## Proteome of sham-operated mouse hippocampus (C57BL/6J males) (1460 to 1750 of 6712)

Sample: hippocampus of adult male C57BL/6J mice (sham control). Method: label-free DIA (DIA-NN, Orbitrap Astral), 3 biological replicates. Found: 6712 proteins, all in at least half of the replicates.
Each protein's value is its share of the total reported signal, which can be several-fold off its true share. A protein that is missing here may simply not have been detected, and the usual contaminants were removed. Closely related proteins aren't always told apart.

| symbol | accession | description | abundance (ppm) |
| --- | --- | --- | --- |
| Sar1b | Q9CQC9 | Small COPII coat GTPase SAR1B | 90 |
| Mcu | Q3UMR5 | Calcium uniporter protein, mitochondrial | 90 |
| Rap1gap | A2ALS5 | Rap1 GTPase-activating protein 1 | 90 |
| Rheb | Q921J2 | GTP-binding protein Rheb | 90 |
| Nae1 | Q8VBW6 | NEDD8-activating enzyme E1 regulatory subunit | 90 |
| Hdlbp | Q8VDJ3 | Vigilin | 90 |
| Nckipsd | Q9ESJ4 | NCK-interacting protein with SH3 domain | 90 |
| Tmed9 | Q99KF1 | Transmembrane emp24 domain-containing protein 9 | 90 |
| Hint2 | Q9D0S9 | Adenosine 5'-monophosphoramidase HINT2 | 89 |
| Itsn2 | Q9Z0R6 | Intersectin-2 | 89 |
| Pcsk1n | Q9QXV0 | ProSAAS | 89 |
| Blvra | Q9CY64 | Biliverdin reductase A | 89 |
| Ndufa11 | Q9D8B4 | NADH dehydrogenase [ubiquinone] 1 alpha subcomplex subunit 11 | 89 |
| Nedd4l | Q8CFI0 | E3 ubiquitin-protein ligase NEDD4-like | 89 |
| Tln2 | Q71LX4 | Talin-2 | 89 |
| Eif5 | P59325 | Eukaryotic translation initiation factor 5 | 89 |
| Ap3s2 | Q8BSZ2 | AP-3 complex subunit sigma-2 | 88 |
| Gsn | P13020 | Gelsolin | 88 |
| Prpsap2 | Q8R574 | Phosphoribosyl pyrophosphate synthase-associated protein 2 | 88 |
| Rpl3 | P27659 | Large ribosomal subunit protein uL3 | 88 |
| Aldh9a1 | Q9JLJ2 | 4-trimethylaminobutyraldehyde dehydrogenase | 88 |
| Nck2 | O55033 | Cytoplasmic protein NCK2 | 88 |
| Pgam2 | O70250 | Phosphoglycerate mutase 2 | 88 |
| Dclk2 | Q6PGN3 | Serine/threonine-protein kinase DCLK2 | 88 |
| Sorbs2 | Q3UTJ2 | Sorbin and SH3 domain-containing protein 2 | 88 |
| Tmed7 | D3YZZ5 | Transmembrane p24 trafficking protein 7 | 88 |
| Rpl11 | Q9CXW4 | Large ribosomal subunit protein uL5 | 88 |
| Vamp1 | Q62442 | Vesicle-associated membrane protein 1 | 88 |
| Vat1l | Q80TB8 | Synaptic vesicle membrane protein VAT-1 homolog-like | 87 |
| Tpp1 | O89023 | Tripeptidyl-peptidase 1 | 87 |
| Ppp1r2 | Q9DCL8 | Protein phosphatase inhibitor 2 | 87 |
| Ntrk3 | Q6VNS1 | NT-3 growth factor receptor | 87 |
| Mars1 | Q68FL6 | Methionine--tRNA ligase, cytoplasmic | 87 |
| Vps18 | Q8R307 | Vacuolar protein sorting-associated protein 18 homolog | 87 |
| Trio | Q0KL02 | Triple functional domain protein | 87 |
| Stx6 | Q9JKK1 | Syntaxin-6 | 87 |
| Rps24 | P62849 | Small ribosomal subunit protein eS24 | 87 |
| Ckm | P07310 | Creatine kinase M-type | 86 |
| Timm50 | Q9D880 | Mitochondrial import inner membrane translocase subunit TIM50 | 86 |
| Myl1 | P05977 | Myosin light chain 1/3, skeletal muscle isoform | 86 |
| Mydgf | Q9CPT4 | Myeloid-derived growth factor | 86 |
| Gpr158 | Q8C419 | Metabotropic glycine receptor | 86 |
| Ndufa3 | Q9CQ91 | NADH dehydrogenase [ubiquinone] 1 alpha subcomplex subunit 3 | 86 |
| Nmt1 | O70310 | Glycylpeptide N-tetradecanoyltransferase 1 | 86 |
| Pcyt2 | Q922E4 | Ethanolamine-phosphate cytidylyltransferase | 86 |
| Cnksr2 | Q80YA9 | Connector enhancer of kinase suppressor of ras 2 | 86 |
| Hycc2 | Q8C729 | Hyccin 2 | 86 |
| Exoc8 | Q6PGF7 | Exocyst complex component 8 | 85 |
| Arsb | P50429 | Arylsulfatase B | 85 |
| Pacsin2 | Q9WVE8 | Protein kinase C and casein kinase substrate in neurons protein 2 | 85 |
| Mobp | Q9D2P8 | Myelin-associated oligodendrocyte basic protein | 85 |
| Vps13a | Q5H8C4 | Intermembrane lipid transfer protein VPS13A | 85 |
| Sptbn4 | E9PX29 | Spectrin beta chain | 85 |
| Psmd3 | P14685 | 26S proteasome non-ATPase regulatory subunit 3 | 85 |
| Mcee | Q9D1I5 | Methylmalonyl-CoA epimerase, mitochondrial | 85 |
| Me3 | Q8BMF3 | NADP-dependent malic enzyme, mitochondrial | 85 |
| Gatd1 | Q8BFQ8 | Glutamine amidotransferase-like class 1 domain-containing protein 1 | 85 |
| Ube2o | Q6ZPJ3 | (E3-independent) E2 ubiquitin-conjugating enzyme UBE2O | 85 |
| Dpp3 | Q99KK7 | Dipeptidyl peptidase 3 | 85 |
| Ccny | Q8BGU5 | Cyclin-Y | 85 |
| Macrod1 | Q922B1 | ADP-ribose glycohydrolase MACROD1 | 85 |
| Rab5b | P61021 | Ras-related protein Rab-5B | 85 |
| Apmap | Q9D7N9 | Adipocyte plasma membrane-associated protein | 85 |
| Cacnb1 | Q8R3Z5 | Voltage-dependent L-type calcium channel subunit beta-1 | 85 |
| Erh | P84089 | Enhancer of rudimentary homolog | 85 |
| Astn1 | Q61137 | Astrotactin-1 | 84 |
| Cpne4 | Q8BLR2 | Copine-4 | 84 |
| Gnl1 | P36916 | Guanine nucleotide-binding protein-like 1 | 84 |
| Abce1 | P61222 | ATP-binding cassette sub-family E member 1 | 84 |
| Armc1 | Q9D7A8 | Armadillo repeat-containing protein 1 | 84 |
| Cryz | P47199 | Quinone oxidoreductase | 84 |
| Gnas | P63094 | Guanine nucleotide-binding protein G(s) subunit alpha isoforms short | 84 |
| Hibadh | Q99L13 | 3-hydroxyisobutyrate dehydrogenase, mitochondrial | 84 |
| Akr1b10 | G5E895 | Aldo-keto reductase family 1, member B10 | 84 |
| Csde1 | Q91W50 | Cold shock domain-containing protein E1 | 84 |
| Snx6 | Q6P8X1 | Sorting nexin-6 | 84 |
| Tbc1d24 | Q3UUG6 | TBC1 domain family member 24 | 84 |
| Rabggtb | P53612 | Geranylgeranyl transferase type-2 subunit beta | 84 |
| Lsm3 | P62311 | U6 snRNA-associated Sm-like protein LSm3 | 84 |
| Acot9 | Q9R0X4 | Acyl-coenzyme A thioesterase 9, mitochondrial | 83 |
| Tbc1d10b | Q8BHL3 | TBC1 domain family member 10B | 83 |
| Smap2 | Q7TN29 | Stromal membrane-associated protein 2 | 83 |
| Macf1 | Q9QXZ0 | Microtubule-actin cross-linking factor 1, isoforms 1/2/3/4 | 83 |
| Fech | P22315 | Ferrochelatase, mitochondrial | 83 |
| Psmd1 | Q3TXS7 | 26S proteasome non-ATPase regulatory subunit 1 | 83 |
| Hnrnph2 | P70333 | Heterogeneous nuclear ribonucleoprotein H2 | 83 |
| Crat | P47934 | Carnitine O-acetyltransferase | 83 |
| Ryr2 | E9Q401 | Ryanodine receptor 2 | 83 |
| Farsb | Q9WUA2 | Phenylalanine--tRNA ligase beta subunit | 83 |
| Tmpo | Q61029 | Lamina-associated polypeptide 2, isoforms beta/delta/epsilon/gamma | 83 |
| Phyhip | Q8K0S0 | Phytanoyl-CoA hydroxylase-interacting protein | 83 |
| Elavl2 | Q60899 | ELAV-like protein 2 | 83 |
| Pak2 | Q8CIN4 | Serine/threonine-protein kinase PAK 2 | 83 |
| Ccsap | Q8QZT2 | Centriole, cilia and spindle-associated protein | 82 |
| Ndufaf4 | Q9D1H6 | NADH dehydrogenase [ubiquinone] 1 alpha subcomplex assembly factor 4 | 82 |
| Hibch | Q8QZS1 | 3-hydroxyisobutyryl-CoA hydrolase, mitochondrial | 82 |
| Tppp3 | Q9CRB6 | Tubulin polymerization-promoting protein family member 3 | 82 |
| Nme3 | Q9WV85 | Nucleoside diphosphate kinase 3 | 82 |
| Ncoa5 | Q91W39 | Nuclear receptor coactivator 5 | 82 |
| Sord | Q64442 | Sorbitol dehydrogenase | 82 |
| Fn3krp | Q8K274 | Ketosamine-3-kinase | 82 |
| Psph | Q99LS3 | Phosphoserine phosphatase | 82 |
| Pnp | P23492 | Purine nucleoside phosphorylase | 82 |
| Dctn4 | Q8CBY8 | Dynactin subunit 4 | 82 |
| Hsd17b12 | O70503 | Very-long-chain 3-oxoacyl-CoA reductase | 82 |
| Ppp1r9a | H3BJD6 | Protein phosphatase 1, regulatory subunit 9A | 81 |
| Cyfip1 | Q7TMB8 | Cytoplasmic FMR1-interacting protein 1 | 81 |
| Fsd1 | Q7TPM6 | Fibronectin type III and SPRY domain-containing protein 1 | 81 |
| Cmas | Q99KK2 | N-acylneuraminate cytidylyltransferase | 81 |
| Prph | P15331 | Peripherin | 81 |
| Gspt1 | Q8R050 | Eukaryotic peptide chain release factor GTP-binding subunit ERF3A | 81 |
| Xpnpep1 | Q6P1B1 | Xaa-Pro aminopeptidase 1 | 81 |
| Mtnd1 | P03888 | NADH-ubiquinone oxidoreductase chain 1 | 81 |
| Isyna1 | Q9JHU9 | Inositol-3-phosphate synthase 1 | 81 |
| Ubxn6 | Q99PL6 | UBX domain-containing protein 6 | 81 |
| Plcl1 | Q3USB7 | Inactive phospholipase C-like protein 1 | 81 |
| Eif4e | P63073 | Eukaryotic translation initiation factor 4E | 80 |
| Tbcb | Q9D1E6 | Tubulin-folding cofactor B | 80 |
| Coro7 | Q9D2V7 | Coronin-7 | 80 |
| Cyb5r1 | Q9DB73 | NADH-cytochrome b5 reductase 1 | 80 |
| Negr1 | Q80Z24 | Neuronal growth regulator 1 | 80 |
| Rbm14 | Q8C2Q3 | RNA-binding protein 14 | 80 |
| Psmd12 | Q9D8W5 | 26S proteasome non-ATPase regulatory subunit 12 | 80 |
| Wipf3 | P0C7L0 | WAS/WASL-interacting protein family member 3 | 80 |
| Actn2 | Q9JI91 | Alpha-actinin-2 | 80 |
| Sec31a | Q3UPL0 | Protein transport protein Sec31A | 80 |
| Arpp21 | Q9DCB4 | cAMP-regulated phosphoprotein 21 | 80 |
| Plppr4 | Q7TME0 | Phospholipid phosphatase-related protein type 4 | 80 |
| Ubqln2 | Q9QZM0 | Ubiquilin-2 | 80 |
| Chl1 | P70232 | Neural cell adhesion molecule L1-like protein | 80 |
| Eif2s2 | Q99L45 | Eukaryotic translation initiation factor 2 subunit 2 | 80 |
| Btf3l4 | Q9CQH7 | Transcription factor BTF3 homolog 4 | 80 |
| Mtnd4 | P03911 | NADH-ubiquinone oxidoreductase chain 4 | 80 |
| G3bp2 | P97379 | Ras GTPase-activating protein-binding protein 2 | 79 |
| Mtfp1 | Q9CRB8 | Mitochondrial fission process protein 1 | 79 |
| Lcmt1 | A2RTH5 | Leucine carboxyl methyltransferase 1 | 79 |
| Snrpa | Q62189 | U1 small nuclear ribonucleoprotein A | 79 |
| Tars1 | Q9D0R2 | Threonine--tRNA ligase 1, cytoplasmic | 79 |
| Dmac2l | Q9CRA7 | ATP synthase subunit s, mitochondrial | 79 |
| Clip2 | Q9Z0H8 | CAP-Gly domain-containing linker protein 2 | 79 |
| Psmd5 | Q8BJY1 | 26S proteasome non-ATPase regulatory subunit 5 | 79 |
| Stxbp6 | Q8R3T5 | Syntaxin-binding protein 6 | 79 |
| Slc38a3 | Q9DCP2 | Sodium-coupled neutral amino acid transporter 3 | 79 |
| Lrrc47 | Q505F5 | Leucine-rich repeat-containing protein 47 | 79 |
| Chp1 | P61022 | Calcineurin B homologous protein 1 | 79 |
| Cmpk2 | Q3U5Q7 | UMP-CMP kinase 2, mitochondrial | 79 |
| Tmx2 | Q9D710 | Thioredoxin-related transmembrane protein 2 | 79 |
| Eml1 | Q05BC3 | Echinoderm microtubule-associated protein-like 1 | 79 |
| Pfas | Q5SUR0 | Phosphoribosylformylglycinamidine synthase | 79 |
| Hnrnpdl | Q9Z130 | Heterogeneous nuclear ribonucleoprotein D-like | 78 |
| Vps25 | Q9CQ80 | Vacuolar protein-sorting-associated protein 25 | 78 |
| Rpl15 | Q9CZM2 | Large ribosomal subunit protein eL15 | 78 |
| Eif3d | O70194 | Eukaryotic translation initiation factor 3 subunit D | 78 |
| Ly6h | Q9WUC3 | Lymphocyte antigen 6H | 78 |
| Ppm1g | Q61074 | Protein phosphatase 1G | 78 |
| Atl3 | Q91YH5 | Atlastin-3 | 78 |
| Ruvbl2 | Q9WTM5 | RuvB-like 2 | 78 |
| Psd | Q5DTT2 | PH and SEC7 domain-containing protein 1 | 78 |
| Fah | P35505 | Fumarylacetoacetase | 78 |
| Acad8 | Q9D7B6 | Isobutyryl-CoA dehydrogenase, mitochondrial | 78 |
| Aifm3 | Q3TY86 | Apoptosis-inducing factor 3 | 78 |
| Scai | Q8C8N2 | Protein SCAI | 78 |
| Chchd6 | Q91VN4 | MICOS complex subunit Mic25 | 77 |
| Bclaf1 | Q8K019 | Bcl-2-associated transcription factor 1 | 77 |
| Paip1 | Q8VE62 | Polyadenylate-binding protein-interacting protein 1 | 77 |
| Lypla1 | P97823 | Acyl-protein thioesterase 1 | 77 |
| Cask | O70589 | Peripheral plasma membrane protein CASK | 77 |
| Ca4 | Q64444 | Carbonic anhydrase 4 | 77 |
| Adgrl3 | Q80TS3 | Adhesion G protein-coupled receptor L3 | 77 |
| Grm7 | Q68ED2 | Metabotropic glutamate receptor 7 | 77 |
| Cnot1 | Q6ZQ08 | CCR4-NOT transcription complex subunit 1 | 77 |
| Denr | Q9CQJ6 | Density-regulated protein | 77 |
| Ggt7 | Q99JP7 | Glutathione hydrolase 7 | 77 |
| Stxbp5 | Q8K400 | Syntaxin-binding protein 5 | 77 |
| Crtac1 | Q8R555 | Cartilage acidic protein 1 | 77 |
| Gmps | Q3THK7 | GMP synthase [glutamine-hydrolyzing] | 76 |
| Stk24 | Q99KH8 | Serine/threonine-protein kinase 24 | 76 |
| Dync1i2 | O88487 | Cytoplasmic dynein 1 intermediate chain 2 | 76 |
| Q8C3W1 | Q8C3W1 | Uncharacterized protein C1orf198 homolog | 76 |
| Dync1i1 | O88485 | Cytoplasmic dynein 1 intermediate chain 1 | 76 |
| Atxn10 | P28658 | Ataxin-10 | 76 |
| Tpd52l2 | Q9CYZ2 | Tumor protein D54 | 76 |
| Sumo1 | P63166 | Small ubiquitin-related modifier 1 | 76 |
| Eif4g1 | Q6NZJ6 | Eukaryotic translation initiation factor 4 gamma 1 | 76 |
| Ist1 | Q9CX00 | IST1 homolog | 76 |
| Bub3 | Q9WVA3 | Mitotic checkpoint protein BUB3 | 76 |
| Epn2 | Q8CHU3 | Epsin-2 | 76 |
| Sptb | P15508 | Spectrin beta chain, erythrocytic | 76 |
| Spag9 | Q58A65 | C-Jun-amino-terminal kinase-interacting protein 4 | 76 |
| Ergic1 | Q9DC16 | Endoplasmic reticulum-Golgi intermediate compartment protein 1 | 76 |
| Asns | Q61024 | Asparagine synthetase [glutamine-hydrolyzing] | 76 |
| Clstn1 | Q9EPL2 | Calsyntenin-1 | 76 |
| Pde1b | Q01065 | Dual specificity calcium/calmodulin-dependent 3',5'-cyclic nucleotide phosphodiesterase 1B | 76 |
| Coq6 | Q8R1S0 | Ubiquinone biosynthesis monooxygenase COQ6, mitochondrial | 75 |
| Atg7 | Q9D906 | Ubiquitin-like modifier-activating enzyme ATG7 | 75 |
| Eprs1 | Q8CGC7 | Bifunctional glutamate/proline--tRNA ligase | 75 |
| Bles03 | Q8VD62 | UPF0696 protein C11orf68 homolog | 75 |
| Aqp4 | P55088 | Aquaporin-4 | 75 |
| Dazap1 | Q9JII5 | DAZ-associated protein 1 | 75 |
| Sh3bgrl2 | Q8BG73 | SH3 domain-binding glutamic acid-rich-like protein 2 | 75 |
| Marchf5 | Q3KNM2 | E3 ubiquitin-protein ligase MARCHF5 | 75 |
| Clpb | Q60649 | Mitochondrial disaggregase | 75 |
| Acsbg1 | Q99PU5 | Long-chain-fatty-acid--CoA ligase ACSBG1 | 75 |
| Asl | Q91YI0 | Argininosuccinate lyase | 75 |
| Pmm1 | O35621 | Phosphomannomutase 1 | 75 |
| Arl1 | P61211 | ADP-ribosylation factor-like protein 1 | 74 |
| Myo1d | Q5SYD0 | Unconventional myosin-Id | 74 |
| Slc17a6 | Q8BLE7 | Vesicular glutamate transporter 2 | 74 |
| Kifbp | Q6ZPU9 | KIF-binding protein | 74 |
| Mccc1 | Q99MR8 | Methylcrotonoyl-CoA carboxylase subunit alpha, mitochondrial | 74 |
| Arhgef12 | Q8R4H2 | Rho guanine nucleotide exchange factor 12 | 74 |
| C1qa | P98086 | Complement C1q subcomponent subunit A | 74 |
| Dnajc11 | Q5U458 | DnaJ homolog subfamily C member 11 | 74 |
| Wbp11 | Q923D5 | WW domain-binding protein 11 | 74 |
| Psmd6 | Q99JI4 | 26S proteasome non-ATPase regulatory subunit 6 | 74 |
| Plxna1 | P70206 | Plexin-A1 | 74 |
| Xpo1 | Q6P5F9 | Exportin-1 | 74 |
| Trim3 | Q9R1R2 | Tripartite motif-containing protein 3 | 74 |
| M6pr | P24668 | Cation-dependent mannose-6-phosphate receptor | 74 |
| Csnk2a2 | O54833 | Casein kinase II subunit alpha' | 74 |
| Macroh2a2 | Q8CCK0 | Core histone macro-H2A.2 | 74 |
| Dock3 | Q8CIQ7 | Dedicator of cytokinesis protein 3 | 74 |
| Paics | Q9DCL9 | Bifunctional phosphoribosylaminoimidazole carboxylase/phosphoribosylaminoimidazole succinocarboxamide synthetase | 74 |
| Dhrs1 | Q99L04 | Dehydrogenase/reductase SDR family member 1 | 74 |
| Hmgcl | P38060 | Hydroxymethylglutaryl-CoA lyase, mitochondrial | 74 |
| Psap | Q61207 | Prosaposin | 74 |
| Prmt5 | Q8CIG8 | Protein arginine N-methyltransferase 5 | 74 |
| Uchl5 | Q9WUP7 | Ubiquitin carboxyl-terminal hydrolase isozyme L5 | 74 |
| Eif3h | Q91WK2 | Eukaryotic translation initiation factor 3 subunit H | 74 |
| Arrb1 | Q8BWG8 | Beta-arrestin-1 | 73 |
| Gnpda1 | O88958 | Glucosamine-6-phosphate deaminase 1 | 73 |
| Naa15 | Q80UM3 | N-alpha-acetyltransferase 15, NatA auxiliary subunit | 73 |
| Dynlrb1 | P62627 | Dynein light chain roadblock-type 1 | 73 |
| Armc6 | Q8BNU0 | Armadillo repeat-containing protein 6 | 73 |
| Prxl2b | Q9DB60 | Prostamide/prostaglandin F synthase | 73 |
| Slc44a2 | Q8BY89 | Choline transporter-like protein 2 | 73 |
| Mtnd5 | P03921 | NADH-ubiquinone oxidoreductase chain 5 | 73 |
| Mtmr1 | Q9Z2C4 | Phosphatidylinositol-3-phosphate phosphatase MTMR1 | 73 |
| Shank2 | Q80Z38 | SH3 and multiple ankyrin repeat domains protein 2 | 73 |
| Grk2 | Q99MK8 | Beta-adrenergic receptor kinase 1 | 73 |
| Ablim2 | Q8BL65 | Actin-binding LIM protein 2 | 73 |
| Pdcd10 | Q8VE70 | Programmed cell death protein 10 | 73 |
| Mmut | P16332 | Methylmalonyl-CoA mutase, mitochondrial | 73 |
| Fgb | Q8K0E8 | Fibrinogen beta chain | 73 |
| Bcap31 | Q61335 | B-cell receptor-associated protein 31 | 73 |
| Prodh | Q9WU79 | Proline dehydrogenase 1, mitochondrial | 73 |
| Fabp7 | P51880 | Fatty acid-binding protein, brain | 73 |
| Trappc1 | Q5NCF2 | Trafficking protein particle complex subunit 1 | 73 |
| Nf1 | Q04690 | Neurofibromin | 73 |
| Cttnbp2 | B9EJA2 | Cortactin-binding protein 2 | 72 |
| Ado | Q6PDY2 | 2-aminoethanethiol dioxygenase | 72 |
| Shisa7 | Q8C3Q5 | Protein shisa-7 | 72 |
| Aprt | P08030 | Adenine phosphoribosyltransferase | 72 |
| Sec24c | A0A286YDI8 | SEC24 homolog C, COPII coat complex component | 72 |
| Ca1 | P13634 | Carbonic anhydrase 1 | 72 |
| Rpl37a | P61514 | Large ribosomal subunit protein eL43 | 72 |
| Srgap3 | Q812A2 | SLIT-ROBO Rho GTPase-activating protein 3 | 72 |
| Wdr54 | Q9R0D8 | WD repeat-containing protein 54 | 72 |
| Timm29 | Q8BGX2 | Mitochondrial import inner membrane translocase subunit Tim29 | 72 |
| Sh3gl3 | Q62421 | Endophilin-A3 | 72 |
| Anxa11 | P97384 | Annexin A11 | 72 |
| Trim9 | Q8C7M3 | E3 ubiquitin-protein ligase TRIM9 | 72 |
| Nmral1 | Q8K2T1 | NmrA-like family domain-containing protein 1 | 72 |
| Gas7 | Q60780 | Growth arrest-specific protein 7 | 72 |
| Mpst | Q99J99 | 3-mercaptopyruvate sulfurtransferase | 72 |
| G6pdx | Q00612 | Glucose-6-phosphate 1-dehydrogenase X | 72 |
| Ddx6 | P54823 | Probable ATP-dependent RNA helicase DDX6 | 72 |
| Ttc7b | E9Q6P5 | Tetratricopeptide repeat protein 7B | 71 |
| Snrpd3 | P62320 | Small nuclear ribonucleoprotein Sm D3 | 71 |
| Ndufb7 | Q9CR61 | NADH dehydrogenase [ubiquinone] 1 beta subcomplex subunit 7 | 71 |
| Wasf3 | Q8VHI6 | Actin-binding protein WASF3 | 71 |
| Adss1 | P28650 | Adenylosuccinate synthetase isozyme 1 | 71 |
| Clip1 | Q922J3 | CAP-Gly domain-containing linker protein 1 | 71 |
| Rpl38 | Q9JJI8 | Large ribosomal subunit protein eL38 | 71 |
| Ddah2 | Q99LD8 | Putative hydrolase DDAH2 | 71 |
| Nmt2 | O70311 | Glycylpeptide N-tetradecanoyltransferase 2 | 71 |
| Arfip2 | Q8K221 | Arfaptin-2 | 71 |
| Ipo5 | Q8BKC5 | Importin-5 | 71 |
| Aco1 | P28271 | Cytoplasmic aconitate hydratase | 71 |
| Smap1 | Q91VZ6 | Stromal membrane-associated protein 1 | 71 |
| Vbp1 | P61759 | Prefoldin subunit 3 | 71 |
| Psmd9 | Q9CR00 | 26S proteasome non-ATPase regulatory subunit 9 | 71 |
| Cryl1 | Q99KP3 | Lambda-crystallin homolog | 71 |
| Eif3a | P23116 | Eukaryotic translation initiation factor 3 subunit A | 71 |
| Ptprd | Q64487 | Receptor-type tyrosine-protein phosphatase delta | 71 |
| Clint1 | Q99KN9 | Clathrin interactor 1 | 71 |
| Pitpnb | P53811 | Phosphatidylinositol transfer protein beta isoform | 71 |
| Cntnap2 | Q9CPW0 | Contactin-associated protein-like 2 | 70 |
| Hnrnpf | Q9Z2X1 | Heterogeneous nuclear ribonucleoprotein F | 70 |
| Hnrnpul2 | Q00PI9 | Heterogeneous nuclear ribonucleoprotein U-like protein 2 | 70 |
| Ephx2 | P34914 | Bifunctional epoxide hydrolase 2 | 70 |